# Polar metabolites in blood plasma of Malian people with asymptomatic Plasmodium falciparum infection at the end of the dry season

Venous blood was drawn in May, at the end of the 5- to 6-month Malian dry season, from people who tested positive for Plasmodium falciparum on a rapid diagnostic test but had no symptoms. Plasma was separated at the field site and frozen at once. Small polar metabolites were extracted with cold methanol and measured by reversed-phase LC-MS in negative ion mode against a targeted list of known compounds. During the dry season the parasite persists at low levels in the blood without causing disease.

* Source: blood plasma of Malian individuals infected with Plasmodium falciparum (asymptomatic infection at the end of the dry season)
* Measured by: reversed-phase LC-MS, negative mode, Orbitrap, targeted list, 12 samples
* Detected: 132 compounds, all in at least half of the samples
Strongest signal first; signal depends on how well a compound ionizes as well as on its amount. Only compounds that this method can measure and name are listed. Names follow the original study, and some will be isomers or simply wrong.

Rank	Compound
1	Citric acid or Isocitric acid
2	Hexose
3	Lactic acid
4	Phenylalanine
5	Aspartic acid
6	Uric acid
7	Pyruvic acid
8	Glutamic acid
9	Glutamine
10	Leucine
11	Ketoleucine
12	Valine
13	Tyrosine
14	Taurine
15	Pyroglutamic acid
16	Isoleucine
17	Proline
18	Tryptophan
19	Methionine
20	Threonine or Homoserine
21	Acetoacetic acid
22	Aconitic acid
23	2-Oxoglutaric acid
24	Glyceric acid
25	Gluconic acid
26	Glucaric acid
27	Succinic acid or Methylmalonic acid
28	Citrulline
29	Alanine or Sarcosine
30	Serine
31	2-Dehydrogluconic acid
32	Ribose
33	N-Acetylaspartic acid
34	Malic acid
35	Acetylglycine
36	Pipecolic acid
37	Uridine
38	Histidine
39	N-Acetylalanine
40	Hydroxyisocaproic acid
41	Dihydroxyacetone phosphate
42	2-Oxoisovaleric acid
43	dGDP or ADP
44	Citramalic acid
45	Kynurenine
46	Asparagine
47	Xanthine
48	Citraconic acid
49	Cystine
50	Ornithine
51	Creatine
52	Hydroxyproline or Aminolevulinic acid
53	dGMP or AMP
54	Creatinine
55	4-Hydroxyphenyllactic acid
56	Lysine
57	Inosine
58	Fumaric acid
59	Phenyllactic acid
60	N-Acetylornithine
61	dGTP or ATP
62	Pantothenic acid
63	3-Phosphoglyceric acid
64	Allantoin
65	Aminoadipic acid
66	GABA
67	Trehalose or Sucrose
68	Cytidine
69	S-Methylcysteine
70	Orotic acid
71	Ribose 5-phosphate
72	Glycerol 3-phosphate
73	N-Acetylglutamine
74	IMP
75	Phenylpyruvic acid
76	1-Methyladenosine
77	Erythrose 4-phosphate
78	Acetyllysine
79	N-Acetylglucosamine
80	N-Acetylglucosamine 1-phosphate or N-Acetylglucosamine 6-phosphate
81	IDP
82	UMP
83	4-Pyridoxic acid
84	CDP-ethanolamine
85	N-Acetylglutamic acid
86	Indole
87	myo-Inositol
88	Biotin
89	Hexose phosphate
90	Allantoic acid
91	Quinolinic acid
92	Phosphoenolpyruvic acid
93	dTDP
94	UDP-glucuronic acid
95	Cysteine
96	2-Isopropylmalic acid
97	Argininosuccinic acid
98	Glutathione disulfide
99	Adenosine
100	2,3-Bisphosphoglyceric acid
101	GMP
102	N-Carbamoylaspartic acid
103	Homocysteic acid
104	CAR 2:0
105	Pyrophosphate
106	UDP-N-acetylglucosamine
107	UDP
108	Kynurenic acid
109	Orotidine 5'-monophosphate
110	GDP
111	Sedoheptulose 1-phosphate or Sedoheptulose 7-phosphate
112	Deoxyuridine
113	UDP-glucose
114	Xanthurenic acid
115	4-Hydroxybenzoic acid
116	4-Phosphopantetheine
117	FAD
118	Octulose bisphosphate
119	Deoxyribose phosphate
120	Indole-3-carboxylic acid
121	NAD+
122	Oxaloacetic acid
123	Tetrahydrobiopterin
124	4-Phosphopantothenic acid
125	Fructose 1,6-bisphosphate
126	Xanthosine
127	Thiamine monophosphate
128	3-Methylthiopropionic acid
129	2-Oxo-4-methylthiobutanoic acid
130	dCDP
131	Acetyl-CoA
132	dAMP

The most intense signals are the familiar major circulating metabolites: citrate, hexose (mostly glucose), lactate, pyruvate, uric acid, glutamate, glutamine and the essential amino acids. Most phosphorylated intracellular intermediates, such as sugar phosphates, nucleotide diphosphates, NAD+ and acetyl-CoA, sit near the bottom, as expected for cell-free plasma. Ranking reflects negative-mode ionization as well as concentration, so compounds that ionize poorly in this mode are under-represented.